Gallus gallus RNA transcription, translation and transport factor protein (C5H14orf166) [A0A1D5P7R1]

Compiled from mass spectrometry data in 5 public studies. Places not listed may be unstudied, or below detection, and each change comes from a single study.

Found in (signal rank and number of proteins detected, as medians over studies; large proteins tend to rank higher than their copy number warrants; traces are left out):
chondrogenic micromass culture — no. 860 of 5900 (1 study)
midbrain — no. 980 of 5800 (1 study)
DT40 cells — no. 1000 of 6100 (1 study)
bursa of Fabricius (Gallus gallus with Reticuloendotheliosis virus) — no. 3400 of 5600 (1 study)

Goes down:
chondrogenic micromass cultures from chicken embryonic limb bud chondroprogenitor cells | day 6 vs day 1 of chondrogenic culture | 2.4× (n=3)

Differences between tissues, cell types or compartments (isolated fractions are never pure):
Gallus gallus embryo cells | migrasomes (collagen) vs cell body | 1.4× lower (n=3)